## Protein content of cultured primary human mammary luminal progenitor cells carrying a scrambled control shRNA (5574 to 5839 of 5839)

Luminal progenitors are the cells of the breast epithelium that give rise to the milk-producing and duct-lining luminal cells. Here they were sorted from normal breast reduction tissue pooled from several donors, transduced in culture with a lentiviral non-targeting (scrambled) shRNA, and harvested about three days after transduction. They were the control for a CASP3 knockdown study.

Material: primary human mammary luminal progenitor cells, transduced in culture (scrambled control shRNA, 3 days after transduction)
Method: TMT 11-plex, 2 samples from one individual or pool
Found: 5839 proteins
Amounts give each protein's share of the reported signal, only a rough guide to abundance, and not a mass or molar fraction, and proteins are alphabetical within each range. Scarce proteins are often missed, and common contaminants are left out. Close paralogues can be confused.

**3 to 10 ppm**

| Symbol | Accession | Protein name |
| --- | --- | --- |
| ABCC1 | P33527 | Multidrug resistance-associated protein 1 |
| ANAPC5 | Q9UJX4 | Anaphase-promoting complex subunit 5 |
| ANKRD52 | Q8NB46 | Serine/threonine-protein phosphatase 6 regulatory ankyrin repeat subunit C |
| ARHGEF10 | O15013 | Rho guanine nucleotide exchange factor 10 |
| ARMC10 | Q8N2F6 | Armadillo repeat-containing protein 10 |
| BSPRY | Q5W0U4 | B box and SPRY domain-containing protein |
| CD99 | P14209 | CD99 antigen |
| CHEK1 | O14757 | Serine/threonine-protein kinase Chk1 |
| CHM | P24386 | Rab proteins geranylgeranyltransferase component A 1 |
| CKAP2L | Q8IYA6 | Cytoskeleton-associated protein 2-like |
| CLCC1 | Q96S66 | Chloride channel CLIC-like protein 1 |
| CLPTM1 | O96005 | Putative lipid scramblase CLPTM1 |
| CRTC2 | Q53ET0 | CREB-regulated transcription coactivator 2 |
| DDX28 | Q9NUL7 | Probable ATP-dependent RNA helicase DDX28 |
| F10 | P00742 | Coagulation factor X |
| FKBPL | Q9UIM3 | FK506-binding protein-like |
| GALNT6 | Q8NCL4 | Polypeptide N-acetylgalactosaminyltransferase 6 |
| GFPT2 | O94808 | Glutamine--fructose-6-phosphate aminotransferase [isomerizing] 2 |
| GLT8D1 | Q68CQ7 | Glycosyltransferase 8 domain-containing protein 1 |
| GPNMB | Q14956 | Transmembrane glycoprotein NMB |
| GPS2 | Q13227 | G protein pathway suppressor 2 |
| GTF2H4 | Q92759 | General transcription factor IIH subunit 4 |
| HAUS2 | Q9NVX0 | HAUS augmin-like complex subunit 2 |
| HGFAC | Q04756 | Hepatocyte growth factor activator serine protease |
| IQSEC1 | Q6DN90 | IQ motif and SEC7 domain-containing protein 1 |
| ISG20L2 | Q9H9L3 | Interferon-stimulated 20 kDa exonuclease-like 2 |
| JAG1 | P78504 | Protein jagged-1 |
| KNTC1 | P50748 | Kinetochore-associated protein 1 |
| LRRC45 | Q96CN5 | Leucine-rich repeat-containing protein 45 |
| MAP3K4 | Q9Y6R4 | Mitogen-activated protein kinase kinase kinase 4 |
| MLXIP | Q9HAP2 | MLX-interacting protein |
| MTARC2 | Q969Z3 | Mitochondrial amidoxime reducing component 2 |
| MTFR1 | Q15390 | Mitochondrial fission regulator 1 |
| MUC5B | Q9HC84 | Mucin-5B |
| NOL4L | Q96MY1 | Nucleolar protein 4-like |
| OGFOD2 | Q6N063 | 2-oxoglutarate and iron-dependent oxygenase domain-containing protein 2 |
| OSBPL1A | Q9BXW6 | Oxysterol-binding protein-related protein 1 |
| PCID2 | Q5JVF3 | PCI domain-containing protein 2 |
| PDLIM3 | Q53GG5 | PDZ and LIM domain protein 3 |
| POLR3G | O15318 | DNA-directed RNA polymerase III subunit RPC7 |
| PROCR | Q9UNN8 | Endothelial protein C receptor |
| PTPN21 | Q16825 | Tyrosine-protein phosphatase non-receptor type 21 |
| RAB3A | P20336 | Ras-related protein Rab-3A |
| RAB6C | Q9H0N0 | Ras-related protein Rab-6C |
| RBFA | Q8N0V3 | Putative ribosome-binding factor A, mitochondrial |
| RIOK3 | O14730 | Serine/threonine-protein kinase RIO3 |
| SAPCD2 | Q86UD0 | Suppressor APC domain-containing protein 2 |
| SETX | Q7Z333 | Probable helicase senataxin |
| SIRPA | P78324 | Tyrosine-protein phosphatase non-receptor type substrate 1 |
| STIM2 | Q9P246 | Stromal interaction molecule 2 |
| SYNE1 | Q8NF91 | Nesprin-1 |
| TBC1D9B | Q66K14 | TBC1 domain family member 9B |
| TEX264 | Q9Y6I9 | Testis-expressed protein 264 |
| TMEM126A | Q9H061 | Transmembrane protein 126A |
| TMEM9 | Q9P0T7 | Proton-transporting V-type ATPase complex assembly regulator TMEM9 |
| TMX4 | Q9H1E5 | Thioredoxin-related transmembrane protein 4 |
| TOPBP1 | Q92547 | DNA topoisomerase 2-binding protein 1 |
| TTN | Q8WZ42 | Titin |
| VPS35L | Q7Z3J2 | VPS35 endosomal protein-sorting factor-like |
| ZNF592 | Q92610 | Zinc finger protein 592 |
| ZNF768 | Q9H5H4 | Zinc finger protein 768 |

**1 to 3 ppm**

| Gene | Accession | Name |
| --- | --- | --- |
| ACOX3 | O15254 | Peroxisomal acyl-coenzyme A oxidase 3 |
| ACSF3 | Q4G176 | Malonate--CoA ligase ACSF3, mitochondrial |
| ADGRE2 | Q9UHX3 | Adhesion G protein-coupled receptor E2 |
| ADGRF1 | Q5T601 | Adhesion G-protein coupled receptor F1 |
| AGPAT1 | Q99943 | 1-acyl-sn-glycerol-3-phosphate acyltransferase alpha |
| AGPAT5 | Q9NUQ2 | 1-acyl-sn-glycerol-3-phosphate acyltransferase epsilon |
| ANAPC4 | Q9UJX5 | Anaphase-promoting complex subunit 4 |
| APLP1 | P51693 | Amyloid beta precursor like protein 1 |
| ARHGEF11 | O15085 | Rho guanine nucleotide exchange factor 11 |
| ARNT | P27540 | Aryl hydrocarbon receptor nuclear translocator |
| ATAT1 | Q5SQI0 | Alpha-tubulin N-acetyltransferase 1 |
| BAP1 | Q92560 | Ubiquitin carboxyl-terminal hydrolase BAP1 |
| BCL7B | Q9BQE9 | B-cell CLL/lymphoma 7 protein family member B |
| BLM | P54132 | RecQ-like DNA helicase BLM |
| BRAF | P15056 | Serine/threonine-protein kinase B-raf |
| BRD2 | P25440 | Bromodomain-containing protein 2 |
| BUB1B | O60566 | Mitotic checkpoint serine/threonine-protein kinase BUB1 beta |
| C5orf22 | Q49AR2 | UPF0489 protein C5orf22 |
| C5orf24 | Q7Z6I8 | UPF0461 protein C5orf24 |
| CAMSAP3 | Q9P1Y5 | Calmodulin-regulated spectrin-associated protein 3 |
| CASKIN2 | Q8WXE0 | Caskin-2 |
| CCNDBP1 | O95273 | Cyclin-D1-binding protein 1 |
| CD47 | Q08722 | Leukocyte surface antigen CD47 |
| CENPK | Q9BS16 | Centromere protein K |
| CENPQ | Q7L2Z9 | Centromere protein Q |
| CEP85 | Q6P2H3 | Centrosomal protein of 85 kDa |
| CHCHD4 | Q8N4Q1 | Mitochondrial intermembrane space import and assembly protein 40 |
| CHD2 | O14647 | Chromodomain-helicase-DNA-binding protein 2 |
| CKS2 | P33552 | Cyclin-dependent kinases regulatory subunit 2 |
| CLSPN | Q9HAW4 | Claspin |
| COBLL1 | Q53SF7 | Cordon-bleu protein-like 1 |
| COQ9 | O75208 | Ubiquinone biosynthesis protein COQ9, mitochondrial |
| CROCC | Q5TZA2 | Rootletin |
| CST2 | P09228 | Cystatin-SA |
| CTU2 | Q2VPK5 | Cytoplasmic tRNA 2-thiolation protein 2 |
| CWF19L2 | Q2TBE0 | CWF19-like protein 2 |
| DDHD2 | O94830 | Triacylglycerol hydrolase DDHD2 |
| DDX59 | Q5T1V6 | Probable ATP-dependent RNA helicase DDX59 |
| DLC1 | Q96QB1 | Rho GTPase-activating protein 7 |
| DMAP1 | Q9NPF5 | DNA methyltransferase 1-associated protein 1 |
| DPF3 | Q92784 | Zinc finger protein DPF3 |
| DPH1 | Q9BZG8 | 2-(3-amino-3-carboxypropyl)histidine synthase subunit 1 |
| DVL3 | Q92997 | Segment polarity protein dishevelled homolog DVL-3 |
| EBAG9 | O00559 | Receptor-binding cancer antigen expressed on SiSo cells |
| EIF2AK4 | Q9P2K8 | eIF-2-alpha kinase GCN2 |
| ENPP4 | Q9Y6X5 | Bis(5'-adenosyl)-triphosphatase ENPP4 |
| ENTR1 | Q96C92 | Endosome-associated-trafficking regulator 1 |
| EPG5 | Q9HCE0 | Ectopic P granules protein 5 homolog |
| FADS1 | O60427 | Acyl-CoA (8-3)-desaturase |
| FAM118B | Q9BPY3 | Protein FAM118B |
| FAM204A | Q9H8W3 | Protein FAM204A |
| FAM98C | Q17RN3 | Protein FAM98C |
| FBXL12 | Q9NXK8 | F-box/LRR-repeat protein 12 |
| GANC | Q8TET4 | Neutral alpha-glucosidase C |
| GAPDHS | O14556 | Glyceraldehyde-3-phosphate dehydrogenase, testis-specific |
| GAS2L1 | Q99501 | GAS2-like protein 1 |
| GDAP2 | Q9NXN4 | Ganglioside-induced differentiation-associated protein 2 |
| GIGYF1 | O75420 | GRB10-interacting GYF protein 1 |
| GPATCH1 | Q9BRR8 | G patch domain-containing protein 1 |
| GPSM1 | Q86YR5 | G-protein-signaling modulator 1 |
| GSE1 | Q14687 | Genetic suppressor element 1 |
| GTF2H2 | Q13888 | General transcription factor IIH subunit 2 |
| GTF2H3 | Q13889 | General transcription factor IIH subunit 3 |
| HAX1 | O00165 | HCLS1-associated protein X-1 |
| HDAC9 | Q9UKV0 | Histone deacetylase 9 |
| HEATR5B | Q9P2D3 | HEAT repeat-containing protein 5B |
| HEMK2 | Q9Y5N5 | Methyltransferase HEMK2 |
| HERC2 | O95714 | E3 ubiquitin-protein ligase HERC2 |
| HSCB | Q8IWL3 | Iron-sulfur cluster co-chaperone protein HscB |
| ID1 | P41134 | DNA-binding protein inhibitor ID-1 |
| IFIT2 | P09913 | Interferon-induced protein with tetratricopeptide repeats 2 |
| IGF2BP1 | Q9NZI8 | Insulin-like growth factor 2 mRNA-binding protein 1 |
| ISG20 | Q96AZ6 | Interferon-stimulated gene 20 kDa protein |
| ITPKC | Q96DU7 | Inositol-trisphosphate 3-kinase C |
| LCLAT1 | Q6UWP7 | Lysocardiolipin acyltransferase 1 |
| LENG9 | Q96B70 | Leukocyte receptor cluster member 9 |
| LGALS7 | P47929 | Galectin-7 |
| LIPA | P38571 | Lysosomal acid lipase/cholesteryl ester hydrolase |
| LMO4 | P61968 | LIM domain transcription factor LMO4 |
| LPCAT4 | Q643R3 | Lysophospholipid acyltransferase LPCAT4 |
| LRCH1 | Q9Y2L9 | Leucine-rich repeat and calponin homology domain-containing protein 1 |
| LYSMD3 | Q7Z3D4 | LysM and putative peptidoglycan-binding domain-containing protein 3 |
| MAFK | O60675 | Transcription factor MafK |
| MAGEC1 | O60732 | Melanoma-associated antigen C1 |
| MAZ | P56270 | Myc-associated zinc finger protein |
| MDN1 | Q9NU22 | Midasin |
| MED12 | Q93074 | Mediator of RNA polymerase II transcription subunit 12 |
| MED26 | O95402 | Mediator of RNA polymerase II transcription subunit 26 |
| MIOS | Q9NXC5 | GATOR2 complex protein MIOS |
| MMP24OS | A0A0U1RRL7 | Protein MMP24OS |
| MMP7 | P09237 | Matrilysin |
| MTARC1 | Q5VT66 | Mitochondrial amidoxime-reducing component 1 |
| MTHFSD | Q2M296 | Methenyltetrahydrofolate synthase domain-containing protein |
| MTMR2 | Q13614 | Phosphatidylinositol-3,5-bisphosphate 3-phosphatase MTMR2 |
| MTRF1 | O75570 | Peptide chain release factor 1, mitochondrial |
| MYBL2 | P10244 | Myb-related protein B |
| NAGLU | P54802 | Alpha-N-acetylglucosaminidase |
| NAT14 | Q8WUY8 | Probable N-acetyltransferase 14 |
| NAV1 | Q8NEY1 | Neuron navigator 1 |
| NDUFAF5 | Q5TEU4 | Arginine-hydroxylase NDUFAF5, mitochondrial |
| NHSL1 | Q5SYE7 | NHS-like protein 1 |
| NOL3 | O60936 | Nucleolar protein 3 |
| NPAT | Q14207 | Protein NPAT |
| NUDT16 | Q96DE0 | U8 snoRNA-decapping enzyme |
| OSBP2 | Q969R2 | Oxysterol-binding protein 2 |
| OTUD5 | Q96G74 | OTU domain-containing protein 5 |
| PANK2 | Q9BZ23 | Pantothenate kinase 2, mitochondrial |
| PDE8A | O60658 | High affinity cAMP-specific and IBMX-insensitive 3',5'-cyclic phosphodiesterase 8A |
| PEX6 | Q13608 | Peroxisomal ATPase PEX6 |
| PHF21A | Q96BD5 | PHD finger protein 21A |
| PHRF1 | Q9P1Y6 | PHD and RING finger domain-containing protein 1 |
| PIAS3 | Q9Y6X2 | E3 SUMO-protein ligase PIAS3 |
| PLEKHF1 | Q96S99 | Pleckstrin homology domain-containing family F member 1 |
| PMS2 | P54278 | Mismatch repair endonuclease PMS2 |
| POLA2 | Q14181 | DNA polymerase alpha subunit B |
| POLR1H | Q9P1U0 | DNA-directed RNA polymerase I subunit RPA12 |
| POLR3D | P05423 | DNA-directed RNA polymerase III subunit RPC4 |
| POLR3E | Q9NVU0 | DNA-directed RNA polymerase III subunit RPC5 |
| POMK | Q9H5K3 | Protein O-mannose kinase |
| PPIAL4H | A0A075B767 | Peptidyl-prolyl cis-trans isomerase A-like 4H |
| PRAF2 | O60831 | PRA1 family protein 2 |
| PRKAG2 | Q9UGJ0 | 5'-AMP-activated protein kinase subunit gamma-2 |
| PRPF18 | Q99633 | Pre-mRNA-splicing factor 18 |
| PRTFDC1 | Q9NRG1 | Phosphoribosyltransferase domain-containing protein 1 |
| PXK | Q7Z7A4 | PX domain-containing protein kinase-like protein |
| RAB24 | Q969Q5 | Ras-related protein Rab-24 |
| RAB27A | P51159 | Ras-related protein Rab-27A |
| RAB2B | Q8WUD1 | Ras-related protein Rab-2B |
| RAC3 | P60763 | Ras-related C3 botulinum toxin substrate 3 |
| RAPGEF2 | Q9Y4G8 | Rap guanine nucleotide exchange factor 2 |
| RBM45 | Q8IUH3 | RNA-binding protein 45 |
| RBM4B | Q9BQ04 | RNA-binding protein 4B |
| RCAN3 | Q9UKA8 | Calcipressin-3 |
| RCL1 | Q9Y2P8 | RNA 3'-terminal phosphate cyclase-like protein |
| RELL1 | Q8IUW5 | RELT-like protein 1 |
| RHOB | P62745 | Rho-related GTP-binding protein RhoB |
| RIN2 | Q8WYP3 | Ras and Rab interactor 2 |
| RNF25 | Q96BH1 | E3 ubiquitin-protein ligase RNF25 |
| RPAP1 | Q9BWH6 | RNA polymerase II-associated protein 1 |
| SAC3D1 | A6NKF1 | SAC3 domain-containing protein 1 |
| SASH1 | O94885 | SAM and SH3 domain-containing protein 1 |
| SDCCAG8 | Q86SQ7 | Serologically defined colon cancer antigen 8 |
| SEC14L1 | Q92503 | SEC14-like protein 1 |
| SETDB1 | Q15047 | Histone-lysine N-methyltransferase SETDB1 |
| SFXN4 | Q6P4A7 | Sideroflexin-4 |
| SH2B1 | Q9NRF2 | SH2B adapter protein 1 |
| SH2B3 | Q9UQQ2 | SH2B adapter protein 3 |
| SIL1 | Q9H173 | Nucleotide exchange factor SIL1 |
| SNX18 | Q96RF0 | Sorting nexin-18 |
| SPIRE1 | Q08AE8 | Protein spire homolog 1 |
| SSH1 | Q8WYL5 | Protein phosphatase Slingshot homolog 1 |
| SSH2 | Q76I76 | Protein phosphatase Slingshot homolog 2 |
| STARD7 | Q9NQZ5 | StAR-related lipid transfer protein 7, mitochondrial |
| STAT5A | P42229 | Signal transducer and activator of transcription 5A |
| STXBP4 | Q6ZWJ1 | Syntaxin-binding protein 4 |
| SUMO4 | Q6EEV6 | Small ubiquitin-related modifier 4 |
| SYNPO | Q8N3V7 | Synaptopodin |
| SYVN1 | Q86TM6 | E3 ubiquitin-protein ligase synoviolin |
| TCF12 | Q99081 | Transcription factor 12 |
| TEX30 | Q5JUR7 | Testis-expressed protein 30 |
| TLE1 | Q04724 | Transducin-like enhancer protein 1 |
| TMEM106B | Q9NUM4 | Transmembrane protein 106B |
| TNFRSF10A | O00220 | Tumor necrosis factor receptor superfamily member 10A |
| TNFRSF10B | O14763 | Tumor necrosis factor receptor superfamily member 10B |
| TRIM3 | O75382 | Tripartite motif-containing protein 3 |
| TRIM44 | Q96DX7 | Tripartite motif-containing protein 44 |
| TRIM65 | Q6PJ69 | E3 ubiquitin-protein ligase TRIM65 |
| TSEN15 | Q8WW01 | tRNA-splicing endonuclease subunit Sen15 |
| TSEN54 | Q7Z6J9 | tRNA-splicing endonuclease subunit Sen54 |
| TTC13 | Q8NBP0 | Tetratricopeptide repeat protein 13 |
| TUBGCP6 | Q96RT7 | Gamma-tubulin complex component 6 |
| UBA7 | P41226 | Ubiquitin-like modifier-activating enzyme 7 |
| UHRF2 | Q96PU4 | E3 ubiquitin-protein ligase UHRF2 |
| UPF3A | Q9H1J1 | Regulator of nonsense transcripts 3A |
| VIRMA | Q69YN4 | Protein virilizer homolog |
| VPS13A | Q96RL7 | Intermembrane lipid transfer protein VPS13A |
| VTI1A | Q96AJ9 | Vesicle transport through interaction with t-SNAREs homolog 1A |
| WDR20 | Q8TBZ3 | WD repeat-containing protein 20 |
| WDR41 | Q9HAD4 | WD repeat-containing protein 41 |
| WDR76 | Q9H967 | WD repeat-containing protein 76 |
| WDR83 | Q9BRX9 | WD repeat domain-containing protein 83 |
| WWP1 | Q9H0M0 | NEDD4-like E3 ubiquitin-protein ligase WWP1 |
| XAGE1A | Q9HD64 | X antigen family member 1 |
| YEATS2 | Q9ULM3 | YEATS domain-containing protein 2 |
| ZKSCAN8 | Q15776 | Zinc finger protein with KRAB and SCAN domains 8 |

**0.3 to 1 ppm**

| Symbol | Protein id | Protein name |
| --- | --- | --- |
| ACTR6 | Q9GZN1 | Actin-related protein 6 |
| AHDC1 | Q5TGY3 | Transcription factor Gibbin |
| ANKRD44 | Q8N8A2 | Serine/threonine-protein phosphatase 6 regulatory ankyrin repeat subunit B |
| ARL6IP6 | Q8N6S5 | ADP-ribosylation factor-like protein 6-interacting protein 6 |
| ATP4A | P20648 | Potassium-transporting ATPase alpha chain 1 |
| CCDC28A | Q8IWP9 | Coiled-coil domain-containing protein 28A |
| CLP1 | Q92989 | Polyribonucleotide 5'-hydroxyl-kinase Clp1 |
| DVL1 | O14640 | Segment polarity protein dishevelled homolog DVL-1 |
| LARP1B | Q659C4 | La-related protein 1B |
| METTL18 | O95568 | Histidine protein methyltransferase 1 homolog |
| MSRB3 | Q8IXL7 | Methionine-R-sulfoxide reductase B3 |
| PLEKHA3 | Q9HB20 | Pleckstrin homology domain-containing family A member 3 |
| POLD4 | Q9HCU8 | DNA polymerase delta subunit 4 |
| POTEKP | Q9BYX7 | Putative beta-actin-like protein 3 |
| RAD51 | Q06609 | DNA repair protein RAD51 homolog 1 |
| RIMOC1 | A6NDU8 | RAB7A-interacting MON1-CCZ1 complex subunit 1 |
| SEZ6L2 | Q6UXD5 | Seizure 6-like protein 2 |
| SLC38A2 | Q96QD8 | Sodium-coupled neutral amino acid symporter 2 |
| TIMM23B | Q5SRD1 | Mitochondrial import inner membrane translocase subunit Tim23B |
| TRIM27 | P14373 | Zinc finger protein RFP |